**Saccharomyces cerevisiae mRNA stability protein IGO1 (IGO1) [P53897]**

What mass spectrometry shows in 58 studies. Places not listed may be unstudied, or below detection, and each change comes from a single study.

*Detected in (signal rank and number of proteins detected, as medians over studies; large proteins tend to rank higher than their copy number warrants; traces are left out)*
• colonies	no. 980 of 2500 (1 study)
• cultured cells	no. 1700 of 3500 (48 studies, middle half 1300 to 2000)
• meiotic cells	no. 1600 of 2600 (1 study)

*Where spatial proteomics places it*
• cytosol	yeast cells

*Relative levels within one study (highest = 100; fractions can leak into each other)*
• fractions of cultured cells: 30 kDa filter retentate 100, 50 kDa filter retentate 33, 100 kDa filter retentate 21

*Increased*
• tunicamycin (4 h) vs untreated [wild-type Saccharomyces cerevisiae cells grown in SCD medium]: 2.3-fold (n=4)
• tunicamycin (4 h) vs untreated, in rpn4 deletion cells [wild-type Saccharomyces cerevisiae cells grown in SCD medium]: 1.8-fold (n=4)
• ubc4 deletion vs wild type [exponentially growing Saccharomyces cerevisiae W303 cells in YEPD medium at 25 °C]: 1.3-fold (n=3)
• 8 mM DTT (2 h) vs untreated [whole-cell homogenate of Saccharomyces cerevisiae (strain SSY122) cells grown in SCD medium]: 1.8-fold (n=3)
• 2 ug/ml tunicamycin (3 h) vs untreated [whole-cell homogenate of Saccharomyces cerevisiae (strain SSY122) cells grown in SCD medium]: 2.1-fold (n=3)
• prior heat shock vs no heat shock, 1 h glucose starvation [haploid Saccharomyces cerevisiae cells grown in SCD medium]: 2-fold (n=4)
• 37 °C vs 23 °C in wild type [mitochondria isolated from Saccharomyces cerevisiae YPH499 cells]: 1.5-fold (n=4)

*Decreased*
• 42 °C for 60 min vs 25 °C, Hsf1-depleted Msn2/4-deleted cells [Saccharomyces cerevisiae cells]: 2.8-fold (n=3)

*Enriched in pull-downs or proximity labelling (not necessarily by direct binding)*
• Tpk1-TurboID pull-down vs wild type without TurboID [streptavidin pull-downs from Saccharomyces cerevisiae cells]: 2.8-fold (n=2)

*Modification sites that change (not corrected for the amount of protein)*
• S105 phosphorylation (P53897): nitrogen starvation vs exponential growth, wild type [Saccharomyces cerevisiae wild-type cells grown in synthetic dextrose complete medium]: 1.6-fold higher (n=6)
• S105 phosphorylation (P53897): starvation vs exponential growth [Saccharomyces cerevisiae BY4741 cells]: 1.9-fold higher (n=2)
• S112 phosphorylation (P53897): nitrogen starvation vs exponential growth, wild type [Saccharomyces cerevisiae wild-type cells grown in synthetic dextrose complete medium]: 1.9-fold lower (n=6)
• S145 phosphorylation (P53897): nitrogen starvation vs exponential growth, wild type [Saccharomyces cerevisiae wild-type cells grown in synthetic dextrose complete medium]: 2.1-fold higher (n=6)
• S2 phosphorylation (P53897): nitrogen starvation vs exponential growth, wild type [Saccharomyces cerevisiae wild-type cells grown in synthetic dextrose complete medium]: 1.6-fold higher (n=6)
• S64 phosphorylation (P53897): rapamycin for 1 h vs untreated, in npr1 deletion cells [Saccharomyces cerevisiae cells grown in synthetic dextrose complete medium]: 2-fold higher (n=3)
• S64 phosphorylation (P53897): 8 days of starvation vs exponential growth, both untreated [Saccharomyces cerevisiae cells grown in SD medium]: 4.7-fold higher (n=3)
• S64 phosphorylation (P53897): heat shock vs exponential growth, both untreated [Saccharomyces cerevisiae cells grown in SD medium]: 3.4-fold higher (n=3)
• S64 phosphorylation (P53897): nitrogen starvation vs exponential growth, wild type [Saccharomyces cerevisiae wild-type cells grown in synthetic dextrose complete medium]: 1.6-fold higher (n=6)
• S64 phosphorylation (P53897): starvation vs exponential growth [Saccharomyces cerevisiae BY4741 cells]: 3.5-fold higher (n=2)
• S7 phosphorylation (P53897): nitrogen starvation vs exponential growth, wild type [Saccharomyces cerevisiae wild-type cells grown in synthetic dextrose complete medium]: 1.8-fold higher (n=6)